Protein inventory of Burkholderia thailandensis E264 cultures from exponential and stationary phase combined (rows 1–400 of 2400)

Burkholderia thailandensis is a soil bacterium closely related to the pathogens that cause melioidosis and glanders, and it serves as a low-risk stand-in for them. Strain E264 was grown in rich 2xYT broth at 37 °C, and cells were harvested during exponential growth and after entry into stationary phase. Whole-cell proteins from both phases were labelled with isobaric tags and pooled before analysis, so this list reflects the two growth phases together.

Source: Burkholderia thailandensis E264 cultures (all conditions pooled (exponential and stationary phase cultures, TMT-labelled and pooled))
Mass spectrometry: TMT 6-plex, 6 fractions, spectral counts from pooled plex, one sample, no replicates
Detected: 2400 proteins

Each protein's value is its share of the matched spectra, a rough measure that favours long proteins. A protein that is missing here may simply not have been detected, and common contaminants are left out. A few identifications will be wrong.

groEL1, Chaperonin GroEL 1	1.2%
rpoC, DNA-directed RNA polymerase subunit beta'	0.62%
BTH_II1071, 3-keto-5-aminohexanoate cleavage protein	0.61%
tuf1, Elongation factor Tu	0.54%
fusA2, Elongation factor G 2	0.53%
acnA, Aconitate hydratase	0.52%
rpoB, DNA-directed RNA polymerase subunit beta	0.5%
BTH_I1153, Vitamin B12-dependent ribonucleotide reductase	0.45%
katG, Catalase-peroxidase	0.44%
clpB, Chaperone protein ClpB	0.39%
BTH_II2093, Polyketide synthase, putative	0.38%
BTH_I1864, Pyruvate dehydrogenase E1 component	0.37%
BTH_I1592, Outer membrane porin OpcP	0.36%
arcA, Arginine deiminase	0.35%
lon, Lon protease	0.35%
rpsA, 30S ribosomal protein S1	0.35%
dnaK, Chaperone protein DnaK	0.35%
atpD1, ATP synthase subunit beta 1	0.33%
sucA, Oxoglutarate dehydrogenase (succinyl-transferring)	0.31%
alaS, Alanine--tRNA ligase	0.31%
rplL, Large ribosomal subunit protein bL12	0.31%
BTH_I2092, Alkyl hydroperoxide reductase C	0.31%
BTH_I1867, Phasin family protein	0.31%
BTH_I1631, OmpA family protein	0.3%
atpA1, ATP synthase subunit alpha 1	0.29%
htpG, Chaperone protein HtpG	0.29%
infB, Translation initiation factor IF-2	0.28%
BTH_I2613, Electron transfer flavoprotein-ubiquinone oxidoreductase	0.28%
BTH_II1666, Polyketide synthase, putative	0.28%
tig, Trigger factor	0.28%
BTH_I1956, Non-ribosomal peptide synthetase, putative	0.27%
pnp, Polyribonucleotide nucleotidyltransferase	0.27%
ppsA, Phosphoenolpyruvate synthase	0.26%
thrS, Threonine--tRNA ligase	0.26%
aspS, Aspartate--tRNA(Asp/Asn) ligase	0.25%
BTH_II1520, Outer membrane porin OpcP	0.25%
sucC, Succinate--CoA ligase [ADP-forming] subunit beta	0.24%
BTH_I0115, PglY	0.24%
icd, Isocitrate dehydrogenase	0.24%
BTH_I1854, Nitrate reductase (quinone)	0.23%
BTH_I2325, Nitrous-oxide reductase	0.22%
ahcY, Adenosylhomocysteinase	0.22%
carB, Carbamoyl-phosphate synthase large chain	0.22%
tsf, Elongation factor Ts	0.21%
mdh1, Malate dehydrogenase 1	0.21%
valS, Valine--tRNA ligase	0.21%
gltA, Citrate synthase	0.21%
pheT, Phenylalanine--tRNA ligase beta subunit	0.21%
leuS, Leucine--tRNA ligase	0.21%
BTH_I2740, Type I restriction enzyme R Protein	0.2%
BTH_I2954, ImcF-related family	0.2%
gap, Glyceraldehyde-3-phosphate dehydrogenase	0.2%
rplE, Large ribosomal subunit protein uL5	0.2%
sdhA, Succinate dehydrogenase flavoprotein subunit	0.2%
rplA, Large ribosomal subunit protein uL1	0.2%
eno, Enolase	0.2%
BTH_I1224, Glutamate dehydrogenase	0.19%
BTH_I0125, DNA topoisomerase	0.19%
glnS, Glutamine--tRNA ligase	0.19%
BTH_I2276, Putrescine-binding periplasmic protein	0.19%
secA, Protein translocase subunit SecA	0.18%
rpoA, DNA-directed RNA polymerase subunit alpha	0.18%
BTH_I2958, ClpA/B type protease	0.18%
pepA, Probable cytosol aminopeptidase	0.18%
BTH_I3014, Glutamate synthase, large subunit	0.18%
BTH_II2037, Aminotransferase	0.18%
BTH_I0004, DNA-binding protein HU-alpha	0.18%
rpsC, Small ribosomal subunit protein uS3	0.18%
nusA, Transcription termination/antitermination protein NusA	0.18%
BTH_I0426, Cytochrome c oxidase subunit 2	0.17%
guaB, Inosine-5'-monophosphate dehydrogenase	0.17%
purL, Phosphoribosylformylglycinamidine synthase	0.17%
BTH_I1443, DNA helicase	0.17%
BTH_I2248, Transcription accessory protein, TEX	0.17%
BTH_I3301, Bifunctional protein PutA	0.17%
BTH_I2469, Protein kinase	0.17%
BTH_I2743, Site-specific DNA-methyltransferase (adenine-specific)	0.17%
rpsB, Small ribosomal subunit protein uS2	0.16%
hslU, ATP-dependent protease ATPase subunit HslU	0.16%
lpdA-1, Dihydrolipoyl dehydrogenase	0.16%
pyrG, CTP synthase	0.16%
bamA, Outer membrane protein assembly factor BamA	0.16%
BTH_I0565, 3-hydroxyacyl-CoA dehydrogenase	0.16%
argG, Argininosuccinate synthase	0.16%
BTH_I1860, Oligopeptidase A	0.16%
ftsH, ATP-dependent zinc metalloprotease FtsH	0.16%
BTH_I1608, Aminopeptidase N	0.16%
rho, Transcription termination factor Rho	0.16%
BTH_I1067, NADH-quinone oxidoreductase	0.16%
BTH_I0415, Carboxy-terminal protease	0.16%
sucB, Dihydrolipoyllysine-residue succinyltransferase component of 2-oxoglutarate dehydrogenase complex	0.15%
smc, Chromosome partition protein Smc	0.15%
thaQ, Polyketide synthase ThaQ	0.15%
thaG, Polyketide synthase ThaG	0.15%
ppc, Phosphoenolpyruvate carboxylase	0.15%
aceA, Isocitrase	0.15%
proS, Proline--tRNA ligase	0.15%
BTH_I0550, Oxidoreductase, FAD-binding	0.15%
BTH_I0763, ATP-dependent Clp protease, ATP-binding subunit ClpA	0.15%
BTH_II1665, Polyketide synthase, putative	0.15%
glnA, Glutamine synthetase	0.15%
gyrB, DNA gyrase subunit B	0.15%
fusA1, Elongation factor G 1	0.15%
hmp, Flavohemoprotein	0.15%
gyrA, DNA gyrase subunit A	0.15%
BTH_I1489, Phosphoglucomutase/phosphomannomutase family protein	0.14%
BTH_I1655, Acyl-CoA dehydrogenase domain protein	0.14%
BTH_II0418, Poly-beta-hydroxybutyrate polymerase	0.14%
BTH_II0461, Acetoacetyl-CoA reductase	0.14%
BTH_I2963, Type VI secretion system contractile sheath large subunit	0.14%
rpsD, Small ribosomal subunit protein uS4	0.14%
rplC, Large ribosomal subunit protein uL3	0.14%
rpoD, RNA polymerase sigma factor RpoD	0.14%
pgk, Phosphoglycerate kinase	0.14%
BTH_I2632, DNA helicase	0.14%
rplB, Large ribosomal subunit protein uL2	0.14%
argD, Acetylornithine aminotransferase	0.14%
recA, Protein RecA	0.14%
rplJ, Large ribosomal subunit protein uL10	0.14%
purC, Phosphoribosylaminoimidazole-succinocarboxamide synthase	0.14%
glyS, Glycine--tRNA ligase beta subunit	0.14%
BTH_I2256, Acetyl-CoA acetyltransferase	0.14%
rne, Ribonuclease E	0.13%
BTH_II2092, Aldehyde dehydrogenase family protein	0.13%
BTH_I2271, Aldehyde dehydrogenase	0.13%
BTH_I0554, Tim44-like domain family	0.13%
BTH_II1484, Trans-sulfuration enzyme family protein	0.13%
argS, Arginine--tRNA ligase	0.13%
BTH_II2020, Fumarate hydratase class I	0.13%
thaH, Polyketide synthase ThaH	0.13%
BTH_II2088, Malonyl CoA-acyl carrier protein transacylase	0.13%
purH, Bifunctional purine biosynthesis protein PurH	0.13%
BTH_I2739, Putative DNA mismatch repair protein	0.13%
thaF, Polyketide biosynthesis protein ThaF	0.13%
BTH_II2021, Bacterioferritin	0.13%
BTH_I0090, Periplasmic heavy metal sensor	0.13%
BTH_I0680, Efflux transporter, RND family, MFP subunit subfamily	0.13%
rplD, Large ribosomal subunit protein uL4	0.13%
metG, Methionine--tRNA ligase	0.13%
ppa, Inorganic pyrophosphatase	0.13%
BTH_I0380, Serine-type D-Ala-D-Ala carboxypeptidase	0.13%
BTH_II1929, AprA-like MT2-like domain-containing protein	0.13%
uvrA, UvrABC system protein A	0.13%
atpG, ATP synthase gamma chain	0.13%
BTH_I0681, Efflux pump membrane transporter	0.13%
pstS, Phosphate-binding protein PstS	0.13%
BTH_I1366, Proline dehydrogenase superfamily, putative	0.13%
BTH_II0812, Serine-type carboxypeptidase family protein	0.13%
BTH_I2691, Toxin VasX N-terminal region domain-containing protein	0.13%
BTH_I0716, Cyclopropane fatty acid synthase family protein	0.12%
atpF, ATP synthase subunit b	0.12%
BTH_I2439, Asparagine synthase family	0.12%
BTH_I1225, Glutamate/aspartate ABC transporter, periplasmic glutamate/aspartate-binding protein	0.12%
rplF, Large ribosomal subunit protein uL6	0.12%
BTH_II1236, Nonribosomal peptide synthetase, putative	0.12%
BTH_II2120, Succinate-semialdehyde dehydrogenase	0.12%
ilvC, Ketol-acid reductoisomerase (NADP(+))	0.12%
pal, Peptidoglycan-associated protein	0.12%
ispG, 4-hydroxy-3-methylbut-2-en-1-yl diphosphate synthase (flavodoxin)	0.12%
BTH_I0600, Glycerol-3-phosphate dehydrogenase	0.12%
paaN, Phenylacetic acid degradation protein paaN	0.12%
fabG, 3-oxoacyl-[acyl-carrier-protein] reductase	0.12%
BTH_I1189, NADP-dependent malic enzyme	0.12%
metH, Methionine synthase	0.12%
BTH_I3110, NADP-dependent malic enzyme	0.12%
BTH_II1930, AMP-binding domain protein	0.12%
gnd, 6-phosphogluconate dehydrogenase, decarboxylating	0.12%
BTH_I2190, Epimerase domain-containing protein	0.12%
dapA-2, 4-hydroxy-tetrahydrodipicolinate synthase	0.12%
infC, Translation initiation factor IF-3	0.12%
tkt, Transketolase	0.12%
gatB, Aspartyl/glutamyl-tRNA(Asn/Gln) amidotransferase subunit B	0.12%
purA, Adenylosuccinate synthetase	0.12%
ileS, Isoleucine--tRNA ligase	0.12%
BTH_II1598, Amino acid ABC transporter, periplasmic amino acid-binding protein, putative	0.12%
BTH_I0001, Putative glutamate--cysteine ligase 2	0.12%
sucD, Succinate--CoA ligase	0.12%
wbiB, dTDP-L-rhamnose 4-epimerase	0.11%
acsA, Acetyl-coenzyme A synthetase	0.11%
BTH_I1977, Enoyl-[acyl-carrier-protein] reductase	0.11%
dnaN, Beta sliding clamp	0.11%
fba, Fructose-1,6-bisphosphate aldolase	0.11%
BTH_I0682, RND efflux system, outer membrane lipoprotein, NodT family	0.11%
BTH_I1866, Dihydrolipoyl dehydrogenase	0.11%
argF-2, Ornithine carbamoyltransferase	0.11%
BTH_II1747, Isoquinoline 1-oxidoreductase, beta subunit	0.11%
ilvE-1, Branched-chain-amino-acid aminotransferase	0.11%
BTH_I0861, Orn/Lys/Arg decarboxylase	0.11%
gabT, 4-aminobutyrate aminotransferase	0.11%
gatA, Glutamyl-tRNA(Gln) amidotransferase subunit A	0.11%
rplI, Large ribosomal subunit protein bL9	0.11%
BTH_I2974, Stringent starvation protein A	0.11%
metK, S-adenosylmethionine synthase	0.11%
BTH_II1203, Outer membrane ferric siderophore receptor	0.1%
guaA, GMP synthase [glutamine-hydrolyzing]	0.1%
BTH_I0478, TPR domain protein	0.1%
argH, Argininosuccinate lyase	0.1%
rplS, Large ribosomal subunit protein bL19	0.1%
betB, Betaine aldehyde dehydrogenase	0.1%
rpsE, Small ribosomal subunit protein uS5	0.1%
BTH_II1224, CmaB	0.1%
BTH_I0097, DNA helicase	0.1%
BTH_I2129, Peptidyl-prolyl cis-trans isomerse D, putative	0.1%
BTH_II0701, DNA-binding protein BpH2	0.1%
BTH_I1403, Transcriptional regulator, LysR family	0.1%
BTH_II1936, Vitamin B12-dependent ribonucleotide reductase	0.1%
BTH_I0873, Uroporphyrinogen-III synthase HemD/uroporphyrinogen III methylase HemX, putative	0.1%
BTH_I1633, DUF2059 domain-containing protein	0.1%
BTH_II0663, Succinate dehydrogenase iron-sulfur subunit	0.1%
ettA, Energy-dependent translational throttle protein EttA	0.1%
lysS, Lysine--tRNA ligase	0.1%
pgi, Glucose-6-phosphate isomerase	0.1%
BTH_I0168, Cobalamin synthesis protein/P47K family protein	0.1%
BTH_I0564, Acyl-CoA dehydrogenase domain protein	0.1%
surA, Chaperone SurA	0.1%
BTH_I2136, Peptidyl-prolyl cis-trans isomerase domain protein	0.1%
purB, Adenylosuccinate lyase	0.1%
BTH_I1653, Electron transfer flavoprotein, beta subunit	0.1%
clpX, ATP-dependent Clp protease ATP-binding subunit ClpX	0.1%
tal, Transaldolase	0.1%
BTH_I1087, Glutathione S-transferase N-terminal domain protein	0.1%
rplQ, Large ribosomal subunit protein bL17	0.1%
BTH_II1454, Outer membrane porin OpcP	0.1%
BTH_I2443, RND efflux system, outer membrane lipoprotein, NodT family	0.098%
argC, N-acetyl-gamma-glutamyl-phosphate reductase	0.098%
rpsG, Small ribosomal subunit protein uS7	0.098%
typA, 50S ribosomal subunit assembly factor BipA	0.098%
BTH_I1783, Amino acid ABC transporter, periplasmic amino acid-binding protein	0.098%
BTH_I2738, T5orf172 domain-containing protein	0.096%
kbl, 2-amino-3-ketobutyrate coenzyme A ligase	0.096%
rplO, Large ribosomal subunit protein uL15	0.096%
rpsH, Small ribosomal subunit protein uS8	0.096%
thiC, Phosphomethylpyrimidine synthase	0.096%
BTH_I2607, 3-oxoadipate CoA-succinyl transferase beta subunit	0.096%
BTH_I0438, Methyl-accepting chemotaxis protein	0.096%
BTH_I0500, Single-stranded DNA-binding protein	0.094%
BTH_I1585, YicC family protein	0.094%
BTH_I2440, ABC transporter, ATP-binding protein, putative	0.094%
mmsA-3, Methylmalonate-semialdehyde dehydrogenase	0.094%
BTH_II0417, Phosphate acetyl/butyryltransferase family protein	0.094%
dapD, 2,3,4,5-tetrahydropyridine-2,6-dicarboxylate N-succinyltransferase	0.094%
ffh, Signal recognition particle protein	0.094%
BTH_I2163, Lipoprotein, putative	0.094%
hisA, 1-(5-phosphoribosyl)-5-[(5-phosphoribosylamino)methylideneamino] imidazole-4-carboxamide isomerase	0.094%
BTH_II2096, Long-chain-fatty-acid--CoA ligase, putative	0.094%
tyrS, Tyrosine--tRNA ligase	0.093%
parC, DNA topoisomerase 4 subunit A	0.093%
gcvP, Glycine dehydrogenase (decarboxylating)	0.093%
dadA, D-amino acid dehydrogenase	0.093%
ftsZ, Cell division protein FtsZ	0.091%
accC, Biotin carboxylase	0.091%
BTH_II1908, Phosphoenolpyruvate phosphomutase	0.091%
rpsM, Small ribosomal subunit protein uS13	0.091%
BTH_I2616, CBS domain protein	0.091%
BTH_II0564, BarB2	0.091%
hemB, Delta-aminolevulinic acid dehydratase	0.091%
ahpD, Alkyl hydroperoxide reductase AhpD	0.091%
BTH_II1565, Alcohol dehydrogenase, zinc-containing	0.091%
metC, Cystathionine beta-lyase	0.091%
nuoD, NADH-quinone oxidoreductase subunit D	0.091%
rplW, Large ribosomal subunit protein uL23	0.089%
BTH_I0344, 3-ketoacyl-CoA thiolase	0.089%
parE, DNA topoisomerase 4 subunit B	0.089%
BTH_I0345, Carbonic anhydrase	0.089%
BTH_I2281, Pyridine nucleotide-disulphide oxidoreductase	0.089%
BTH_I2335, Alcohol dehydrogenase, iron-containing	0.089%
thrC, Threonine synthase	0.088%
BTH_II1566, Universal stress protein family domain protein	0.088%
hldD, ADP-L-glycero-D-manno-heptose-6-epimerase	0.088%
yidC, Membrane protein insertase YidC	0.088%
prs, Ribose-phosphate pyrophosphokinase	0.088%
BTH_I2257, Acetoacetyl-CoA reductase	0.088%
BTH_I2597, GTP pyrophosphokinase	0.088%
rplN, Large ribosomal subunit protein uL14	0.088%
adk, Adenylate kinase	0.088%
BTH_II1638, H-type lectin domain protein	0.088%
hutH, Histidine ammonia-lyase	0.088%
BTH_I2142, 3-hydroxyacyl-CoA dehydrogenase	0.088%
secD, Protein translocase subunit SecD	0.086%
BTH_II1249, Nitrate reductase, alpha subunit	0.086%
BTH_II1235, JamP	0.086%
hutU, Urocanate hydratase	0.086%
BTH_II0036, Universal stress protein family	0.084%
BTH_I1284, DpsA	0.084%
BTH_I1673, PmbA protein	0.084%
ychF, Ribosome-binding ATPase YchF	0.084%
tpx, Thiol peroxidase	0.082%
BTH_II0428, Alcohol dehydrogenase, zinc-containing	0.082%
BTH_I1388, Alkyl hydroperoxide reductase C	0.082%
BTH_I0874, HemY protein N-terminus family	0.082%
gltX, Glutamate--tRNA ligase	0.082%
BTH_I3182, Chemotaxis protein CheA	0.082%
BTH_II1593, Aminotransferase	0.082%
BTH_I1478, Putative O-antigen methyl transferase	0.082%
BTH_I0366, Ferritin	0.082%
nuoF, NADH-quinone oxidoreductase subunit F	0.081%
BTH_II1234, Malonyl CoA-acyl carrier protein transacylase	0.081%
BTH_I2444, Efflux pump membrane transporter	0.081%
BTH_I2269, ABC transporter, ATP-binding protein	0.081%
accD, Acetyl-coenzyme A carboxylase carboxyl transferase subunit beta	0.081%
bamD, Outer membrane protein assembly factor BamD	0.081%
BTH_II0638, TonB-dependent copper receptor	0.081%
rpsF, Small ribosomal subunit protein bS6	0.081%
BTH_II1667, Polyketide synthase, putative	0.081%
tolB, Tol-Pal system protein TolB	0.079%
BTH_I1505, Omega-amino acid--pyruvate aminotransferase	0.079%
BTH_I3202, Phospholipase C	0.079%
BTH_I1158, Ribokinase, putative	0.079%
shc, Squalene-hopene cyclase	0.079%
BTH_I1907, Lipoprotein, putative	0.079%
fabD-1, Malonyl CoA-acyl carrier protein transacylase	0.079%
aceB, Malate synthase	0.077%
acnD, Aconitate hydratase	0.077%
hisD, Histidinol dehydrogenase	0.077%
ftsA, Cell division protein FtsA	0.077%
BTH_I1154, Ribonucleoside-diphosphate reductase subunit beta	0.077%
BTH_I1295, Phospho-2-dehydro-3-deoxyheptonate aldolase	0.077%
BTH_I0981, ATP-dependent RNA helicase RhlE	0.077%
ubiE, Ubiquinone/menaquinone biosynthesis C-methyltransferase UbiE	0.077%
ilvD, Dihydroxy-acid dehydratase	0.077%
BTH_I3206, Curli production assembly/transport component CsgG, putative	0.077%
BTH_I0114, site-specific DNA-methyltransferase (adenine-specific)	0.077%
fbp, Fructose-1,6-bisphosphatase class 1	0.077%
BTH_I2722, Uncharacterized protein	0.077%
purF, Amidophosphoribosyltransferase	0.077%
polA, DNA polymerase I	0.077%
BTH_I0566, Thiolase family protein	0.077%
glpK, Glycerol kinase	0.077%
ndk, Nucleoside diphosphate kinase	0.076%
BTH_I2964, EvpA	0.076%
trxB, Thioredoxin reductase	0.076%
BTH_II0440, RND efflux system, outer membrane protein	0.076%
paaK, Phenylacetate-CoA oxygenase/reductase, PaaK subunit	0.076%
BTH_I1083, Acyl-CoA dehydrogenase domain protein	0.076%
rhlE, ATP-dependent RNA helicase RhlE	0.076%
BTH_I0211, Ferredoxin--NADP reductase	0.076%
BTH_I1945, Aspartokinase	0.076%
rnr, Ribonuclease R	0.076%
BTH_I1971, Argininosuccinate lyase	0.076%
BTH_I2697, Rhs element Vgr protein, putative	0.076%
BTH_I0984, DNA polymerase III subunit alpha	0.076%
BTH_II1407, UDP-N-acetylglucosamine 1-carboxyvinyltransferase, putative	0.076%
potA, Spermidine/putrescine import ATP-binding protein PotA	0.076%
BTH_I2255, Poly(R)-hydroxyalkanoic acid synthase, class I	0.076%
mreB, Cell shape-determining protein MreB	0.076%
BTH_II2244, Radical SAM domain protein	0.076%
serS, Serine--tRNA ligase	0.076%
ilvB, Acetolactate synthase	0.076%
gpmA, 2,3-bisphosphoglycerate-dependent phosphoglycerate mutase	0.074%
BTH_II1536, Adenosylmethionine-8-amino-7-oxononanoate aminotransferase, putative	0.074%
BTH_II1569, Universal stress protein family	0.074%
BTH_I2721, Outer membrane hemolysin activator protein	0.074%
argB, Acetylglutamate kinase	0.074%
purM, Phosphoribosylformylglycinamidine cyclo-ligase	0.074%
BTH_II1981, Perosamine synthetase	0.074%
BTH_I0113, Protein kinase domain protein	0.074%
BTH_I3035, Cytochrome c assembly family protein	0.074%
hisS, Histidine--tRNA ligase	0.074%
dxs, 1-deoxy-D-xylulose-5-phosphate synthase	0.072%
BTH_II1307, Methyltranfer_dom domain-containing protein	0.072%
metF, Methylenetetrahydrofolate reductase	0.072%
BTH_I3225, Rhs element Vgr protein, putative	0.072%
BTH_II1268, Universal stress protein, putative	0.072%
hemL, Glutamate-1-semialdehyde 2,1-aminomutase	0.072%
lptD, LPS-assembly protein LptD	0.072%
narH-1, Nitrate reductase, beta subunit	0.072%
BTH_I2719, DNA helicase	0.072%
BTH_I1729, Signal peptidase I	0.072%
der, GTPase Der	0.072%
ptsI, Phosphoenolpyruvate-protein phosphotransferase	0.072%
cysM, Cysteine synthase	0.072%
BTH_II0544, UDP-glucose 6-dehydrogenase	0.072%
tpiA, Triosephosphate isomerase	0.07%
BTH_I2668, Beta-N-Acetylglucosaminidase	0.07%
ubiB, Probable protein kinase UbiB	0.07%
BTH_II2038, D-beta-hydroxybutyrate dehydrogenase	0.07%
lapB, Lipopolysaccharide assembly protein B	0.07%
pyrB-2, Aspartate transcarbamylase	0.07%
nuoI, NADH-quinone oxidoreductase subunit I	0.07%
BTH_II1663, Pyruvate ferredoxin/flavodoxin oxidoreductase family protein	0.069%
metZ, O-succinylhomoserine sulfhydrylase	0.069%
rplV, Large ribosomal subunit protein uL22	0.069%
ribH, 6,7-dimethyl-8-ribityllumazine synthase	0.069%
BTH_I3300, Amino acid ABC transporter, periplasmic amino acid-binding protein, putative	0.069%
BTH_I1934, Inositol-1-monophosphatase	0.067%
BTH_I2917, Thiol:disulfide interchange protein	0.067%
BTH_I0830, DUF541 domain-containing protein	0.067%
dksA, RNA polymerase-binding transcription factor DksA	0.067%
BTH_I2086, Acetylornithine deacetylase	0.067%
galU-2, UTP--glucose-1-phosphate uridylyltransferase	0.067%
BTH_I0220, Dipeptide ABC transporter, periplasmic didpeptide-binding protein	0.067%
braC, Leucine-, isoleucine-, valine-, threonine-, and alanine-binding protein	0.067%
BTH_I1254, Xaa-Pro aminopeptidase	0.067%
BTH_I1654, Electron transfer flavoprotein, alpha subunit	0.067%
BTH_I2187, PhoH family protein	0.067%
BTH_I2445, RND multidrug efflux membrane fusion protein PA2019	0.067%
pheS, Phenylalanine--tRNA ligase alpha subunit	0.067%
BTH_I0792, CDP-6-deoxy-delta-3,4-glucoseen reductase, putative	0.067%
BTH_II2196, O-acetylhomoserine/O-acetylserine sulfhydrylase	0.067%
BTH_I1767, Radical SAM domain protein	0.067%

Chaperones (GroEL, DnaK, ClpB, HtpG), translation factors such as EF-Tu, EF-G and EF-Ts, and tricarboxylic acid cycle enzymes including aconitase, citrate synthase and isocitrate dehydrogenase sit near the top. Very large proteins such as the RNA polymerase beta and beta' subunits, putative polyketide synthases and a non-ribosomal peptide synthetase rank high partly because spectrum counts grow with protein length. Enzymes of anaerobic-type metabolism, including arginine deiminase, nitrate reductase and nitrous-oxide reductase, are also prominent.